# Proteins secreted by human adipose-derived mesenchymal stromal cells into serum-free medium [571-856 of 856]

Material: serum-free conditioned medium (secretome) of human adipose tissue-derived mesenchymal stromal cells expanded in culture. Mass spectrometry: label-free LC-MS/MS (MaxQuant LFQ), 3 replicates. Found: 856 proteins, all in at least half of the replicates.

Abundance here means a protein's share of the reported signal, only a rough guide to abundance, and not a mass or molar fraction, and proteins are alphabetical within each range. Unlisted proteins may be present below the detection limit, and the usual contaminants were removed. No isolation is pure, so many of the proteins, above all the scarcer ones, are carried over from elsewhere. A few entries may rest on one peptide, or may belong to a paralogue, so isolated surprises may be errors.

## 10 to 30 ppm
ACOT7, Cytosolic acyl coenzyme A thioester hydrolase
ALAD, Delta-aminolevulinic acid dehydratase
AP1G1, AP-1 complex subunit gamma-1
AP2M1, AP-2 complex subunit mu
ARPC4, Actin-related protein 2/3 complex subunit 4
ATIC, Bifunctional purine biosynthesis protein ATIC
ATP5F1A, ATP synthase F(1) complex subunit alpha, mitochondrial
BLMH, Bleomycin hydrolase
BPNT1, 3'(2'),5'-bisphosphate nucleotidase 1
C1RL, Complement C1r subcomponent-like protein
CACYBP, Calcyclin-binding protein
CAPRIN1, Caprin-1
CAT, Catalase
CFI, Complement factor I
CHI3L2, Chitinase-3-like protein 2
COL11A1, Collagen alpha-1(XI) chain
COL5A3, Collagen alpha-3(V) chain
COPE, Coatomer subunit epsilon
COPS4, COP9 signalosome complex subunit 4
CORO1A, Coronin-1A
CORO1B, Coronin-1B
CPPED1, Serine/threonine-protein phosphatase CPPED1
CPXM2, Inactive carboxypeptidase-like protein X2
CRTAP, Cartilage-associated protein
CSE1L, Exportin-2
DDAH2, Putative hydrolase DDAH2
EDIL3, EGF-like repeat and discoidin I-like domain-containing protein 3
EHD1, EH domain-containing protein 1
EIF2S1, Eukaryotic translation initiation factor 2 subunit 1
EIF3C/EIF3CL, Eukaryotic translation initiation factor 3 subunit C
EIF3F, Eukaryotic translation initiation factor 3 subunit F
EIF3L, Eukaryotic translation initiation factor 3 subunit L
EIF5A, Eukaryotic translation initiation factor 5A-1
EPRS1, Bifunctional glutamate/proline--tRNA ligase
EXTL2, Exostosin-like 2
FAH, Fumarylacetoacetase
FERMT2, Fermitin family homolog 2
FH, Fumarate hydratase, mitochondrial
FUS/TAF15, RNA-binding protein FUS
GALNT5, Polypeptide N-acetylgalactosaminyltransferase 5
GFPT1, Glutamine--fructose-6-phosphate aminotransferase [isomerizing] 1
GLO1, Lactoylglutathione lyase
GNPDA1, Glucosamine-6-phosphate deaminase 1
GSPT1/GSPT2, Eukaryotic peptide chain release factor GTP-binding subunit ERF3A
H3C15, Histone H3.2
HMCN1, Hemicentin-1
HNRNPA3, Heterogeneous nuclear ribonucleoprotein A3
HNRNPF, Heterogeneous nuclear ribonucleoprotein F
HSPH1, Heat shock protein 105 kDa
IARS1, Isoleucine--tRNA ligase, cytoplasmic
IPO7, Importin-7
KANK2, KN motif and ankyrin repeat domain-containing protein 2
KARS1, Lysine--tRNA ligase
KCTD12, BTB/POZ domain-containing protein KCTD12
LAMA1, Laminin subunit alpha-1
MAMDC2, MAM domain-containing protein 2
MAPK1, Mitogen-activated protein kinase 1
MARCKS, Myristoylated alanine-rich C-kinase substrate
ME1, NADP-dependent malic enzyme
NAGK, N-acetyl-D-glucosamine kinase
NAP1L1, Nucleosome assembly protein 1-like 1
NQO1, NAD(P)H dehydrogenase [quinone] 1
NRP2, Neuropilin-2
NUCB2, Nucleobindin-2
NUDC, Nuclear migration protein nudC
NUDT5, ADP-sugar pyrophosphatase
OLA1, Obg-like ATPase 1
OMD, Osteomodulin
P4HA2, Prolyl 4-hydroxylase subunit alpha-2
PA2G4, Proliferation-associated protein 2G4
PAFAH1B2, Platelet-activating factor acetylhydrolase IB subunit alpha2
PAICS, Bifunctional phosphoribosylaminoimidazole carboxylase/phosphoribosylaminoimidazole succinocarboxamide synthetase
PARK7, Parkinson disease protein 7
PCNA, Proliferating cell nuclear antigen
PDXK, Pyridoxal kinase
PGM2, Phosphopentomutase
PITPNA, Phosphatidylinositol transfer protein alpha isoform
PLA2G15, Lysosomal phospholipase A and acyltransferase
POGLUT3, Protein O-glucosyltransferase 3
PRDX3, Thioredoxin-dependent peroxide reductase, mitochondrial
PREP, Prolyl endopeptidase
PRKACA/PRKACB, cAMP-dependent protein kinase catalytic subunit alpha
PRPF19, Pre-mRNA-processing factor 19
PRSS23, Serine protease 23
PSMB2, Proteasome subunit beta type-2
PSMB7, Proteasome subunit beta type-7
PSMC3, 26S proteasome regulatory subunit 6A
PSMD1, 26S proteasome non-ATPase regulatory subunit 1
PSMD11, 26S proteasome non-ATPase regulatory subunit 11
PSMD6, 26S proteasome non-ATPase regulatory subunit 6
PSMD7, 26S proteasome non-ATPase regulatory subunit 7
PSME2, Proteasome activator complex subunit 2
PTBP1, Polypyrimidine tract-binding protein 1
PTPA, Serine/threonine-protein phosphatase 2A activator
PTPRG, Receptor-type tyrosine-protein phosphatase gamma
PTPRK, Receptor-type tyrosine-protein phosphatase kappa
RAD23B, UV excision repair protein RAD23 homolog B
RECK, Reversion-inducing cysteine-rich protein with Kazal motifs
RNASET2, Ribonuclease T2
RPL10A, Large ribosomal subunit protein uL1
S100A9, Protein S100-A9
SARS1, Serine--tRNA ligase, cytoplasmic
SELENBP1, Methanethiol oxidase
SEMA5A, Semaphorin-5A
SERPINB8, Serpin B8
SERPINI1, Neuroserpin
SF3A1, Splicing factor 3A subunit 1
SIL1, Nucleotide exchange factor SIL1
SLC1A5, Neutral amino acid transporter B(0)
SLIT3, Slit homolog 3 protein
STIP1, Stress-induced-phosphoprotein 1
STRAP, Serine-threonine kinase receptor-associated protein
TAGLN2, Transgelin-2
TCN2, Transcobalamin-2
TFPI, Tissue factor pathway inhibitor
TFRC, Transferrin receptor protein 1
TGFB1, Transforming growth factor beta-1 proprotein
TGFBR3, Transforming growth factor beta receptor type 3
TNPO1, Transportin-1
TPM1, Tropomyosin alpha-1 chain
UBA2, SUMO-activating enzyme subunit 2
UBE2L3/UBE2L5, Ubiquitin-conjugating enzyme E2 L3
UBE2N, Ubiquitin-conjugating enzyme E2 N
VIT, Vitrin
XYLT1, Xylosyltransferase 1
YWHAQ, 14-3-3 protein theta

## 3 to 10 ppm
ACAT2, Acetyl-CoA acetyltransferase, cytosolic
ACO1, Cytoplasmic aconitate hydratase
ACO2, Aconitate hydratase, mitochondrial
ADH1B/ADH1A, All-trans-retinol dehydrogenase [NAD(+)] ADH1B
ADSS2, Adenylosuccinate synthetase isozyme 2
AGT, Angiotensinogen
AK2, Adenylate kinase 2, mitochondrial
ALDH16A1, Aldehyde dehydrogenase family 16 member A1
AMPD2, AMP deaminase 2
ANTXR1, Anthrax toxin receptor 1
ANXA4, Annexin A4
AP1B1, AP-1 complex subunit beta-1
AP1M1, AP-1 complex subunit mu-1
AP2A2, AP-2 complex subunit alpha-2
API5, Apoptosis inhibitor 5
ARPC3, Actin-related protein 2/3 complex subunit 3
ASL, Argininosuccinate lyase
ASS1, Argininosuccinate synthase
C11orf54, Ester hydrolase C11orf54
CAB39, Calcium-binding protein 39
CCN3, CCN family member 3
CDC37, Hsp90 co-chaperone Cdc37
CES1, Liver carboxylesterase 1
CHORDC1, Cysteine and histidine-rich domain-containing protein 1
COPS2, COP9 signalosome complex subunit 2
COPS3, COP9 signalosome complex subunit 3
COPS5, COP9 signalosome complex subunit 5
CRKL, Crk-like protein
CUL1, Cullin-1
CUL3, Cullin-3
CYCS, Cytochrome c
CYRIB, CYFIP-related Rac1 interactor B
DDX5, Probable ATP-dependent RNA helicase DDX5
DHX15, ATP-dependent RNA helicase DHX15
DLD, Dihydrolipoyl dehydrogenase, mitochondrial
DNAJA1, DnaJ homolog subfamily A member 1
DNPEP, Aspartyl aminopeptidase
ECM2, Extracellular matrix protein 2
EIF3E, Eukaryotic translation initiation factor 3 subunit E
EIF3G, Eukaryotic translation initiation factor 3 subunit G
EIF3H, Eukaryotic translation initiation factor 3 subunit H
EIF3M, Eukaryotic translation initiation factor 3 subunit M
F10, Coagulation factor X
FARP1, FERM, ARHGEF and pleckstrin domain-containing protein 1
FBLN7, Fibulin-7
FBN2, Fibrillin-2
FDPS, Farnesyl pyrophosphate synthase
FLII, Protein flightless-1 homolog
GART, Trifunctional purine biosynthetic protein adenosine-3
GLRX3, Glutaredoxin-3
GLUD1/GLUD2, Glutamate dehydrogenase 1, mitochondrial
GPC6/GPC4, Glypican-6
GPS1, COP9 signalosome complex subunit 1
GRB2, Growth factor receptor-bound protein 2
H2BC13/H2BC14/H2BC15/…, Histone H2B type 1-L
HNRNPC, Heterogeneous nuclear ribonucleoproteins C1/C2
HNRNPR, Heterogeneous nuclear ribonucleoprotein R
IDE, Insulin-degrading enzyme
IGFBP5, Insulin-like growth factor-binding protein 5
IMPDH2, Inosine-5'-monophosphate dehydrogenase 2
IPO9, Importin-9
ISYNA1, Inositol-3-phosphate synthase 1
KIF5B, Kinesin-1 heavy chain
MAP1B, Microtubule-associated protein 1B
MYO1C, Unconventional myosin-Ic
MYOF, Myoferlin
NAGA, Alpha-N-acetylgalactosaminidase
NARS1, Asparagine--tRNA ligase, cytoplasmic
NASP, Nuclear autoantigenic sperm protein
NPEPL1, Probable aminopeptidase NPEPL1
NRBP1, Nuclear receptor-binding protein
NRDC, Nardilysin
NTNG1, Netrin-G1
NUDT21, Cleavage and polyadenylation specificity factor subunit 5
PDGFC, Platelet-derived growth factor C
PICALM, Phosphatidylinositol-binding clathrin assembly protein
PITPNB, Phosphatidylinositol transfer protein beta isoform
PLAU, Urokinase-type plasminogen activator
PPIC, Peptidyl-prolyl cis-trans isomerase C
PRPS1/PRPS2/PRPS1L1, Ribose-phosphate pyrophosphokinase 1
PSG4, Pregnancy-specific beta-1-glycoprotein 4
PSMC6, 26S proteasome regulatory subunit 10B
PSMD12, 26S proteasome non-ATPase regulatory subunit 12
PSMD13, 26S proteasome non-ATPase regulatory subunit 13
PSMD3, 26S proteasome non-ATPase regulatory subunit 3
PSMD5, 26S proteasome non-ATPase regulatory subunit 5
PTGIS, Prostacyclin synthase
PUF60, Poly(U)-binding-splicing factor PUF60
PYGL, Glycogen phosphorylase, liver form
QARS1, Glutamine--tRNA ligase
RAB11A/RAB11B, Ras-related protein Rab-11A
RCC2, Protein RCC2
RGMB, Repulsive guidance molecule B
RO60, RNA-binding protein RO60
RPL12, Large ribosomal subunit protein uL11
RPL5, Large ribosomal subunit protein uL18
RTRAF, RNA transcription, translation and transport factor protein
SAE1, SUMO-activating enzyme subunit 1
SEC24C, Protein transport protein Sec24C
SERPINB7, Serpin B7
SGCE, Epsilon-sarcoglycan
SLIT2, Slit homolog 2 protein
SNRPN/SNRPB, Small nuclear ribonucleoprotein-associated protein N
SNX2, Sorting nexin-2
SRM, Spermidine synthase
SRSF1, Serine/arginine-rich splicing factor 1
STOM, Stomatin
THBS4, Thrombospondin-4
THOP1, Thimet oligopeptidase
TNPO3, Transportin-3
U2AF2, Splicing factor U2AF 65 kDa subunit
USO1, General vesicular transport factor p115
VARS1, Valine--tRNA ligase
VNN1, Pantetheinase
XPNPEP1, Xaa-Pro aminopeptidase 1
XPOT, Exportin-T
YARS1, Tyrosine--tRNA ligase, cytoplasmic
YBX1/YBX2/YBX3, Y-box-binding protein 1
YWHAB, 14-3-3 protein beta/alpha
YWHAH, 14-3-3 protein eta

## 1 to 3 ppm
ACTR1A, Alpha-centractin
ADD1, Alpha-adducin
ADSL, Adenylosuccinate lyase
ASNS, Asparagine synthetase [glutamine-hydrolyzing]
BZW2, eIF5-mimic protein 1
CPD, Carboxypeptidase D
CPNE1, Copine-1
CRYZ, Quinone oxidoreductase
CS, Citrate synthase, mitochondrial
CTNNA1, Catenin alpha-1
CTPS1, CTP synthase 1
CYFIP1, Cytoplasmic FMR1-interacting protein 1
DNAJC8, DnaJ homolog subfamily C member 8
DNM2, Dynamin-2
DYNC1H1, Cytoplasmic dynein 1 heavy chain 1
EFTUD2, 116 kDa U5 small nuclear ribonucleoprotein component
FARSB, Phenylalanine--tRNA ligase beta subunit
GCLC, Glutamate--cysteine ligase catalytic subunit
GREM1/GREM2, Gremlin-1
HDAC2, Histone deacetylase 2
HDHD2, Haloacid dehalogenase-like hydrolase domain-containing protein 2
HPRT1, Hypoxanthine-guanine phosphoribosyltransferase
HSPBP1, Hsp70-binding protein 1
MAPK14, Mitogen-activated protein kinase 14
PPA1, Inorganic pyrophosphatase
PSMC4, 26S proteasome regulatory subunit 6B
RAP1GDS1, Rap1 GTPase-GDP dissociation stimulator 1
RPS2, Small ribosomal subunit protein uS5
SERBP1, SERPINE1 mRNA-binding protein 1
SF3B1, Splicing factor 3B subunit 1
SF3B4, Splicing factor 3B subunit 4
SHMT2, Serine hydroxymethyltransferase, mitochondrial
TPP2, Tripeptidyl-peptidase 2
UAP1, UDP-N-acetylhexosamine pyrophosphorylase
USP39, Ubiquitin carboxyl-terminal hydrolase 39
USP7, Ubiquitin carboxyl-terminal hydrolase 7

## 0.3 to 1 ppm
EFHD2/EFHD1, EF-hand domain-containing protein D2
GMPS, GMP synthase [glutamine-hydrolyzing]
NMT1, Glycylpeptide N-tetradecanoyltransferase 1
VPS45, Vacuolar protein sorting-associated protein 45